# Glutathione S-transferase omega (GSTO1), Salmo salar

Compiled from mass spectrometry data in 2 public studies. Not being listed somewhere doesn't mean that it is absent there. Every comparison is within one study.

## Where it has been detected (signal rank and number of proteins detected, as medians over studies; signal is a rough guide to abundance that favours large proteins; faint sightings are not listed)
pituitary gland [#450 of 9400 (1 study)]
telencephalon [#780 of 9700 (1 study)]
medulla oblongata [#840 of 9100 (1 study)]
optic tectum [#900 of 9400 (1 study)]
cerebellum [#1100 of 9300 (1 study)]
skin mucus [#380 of 860 (1 study)]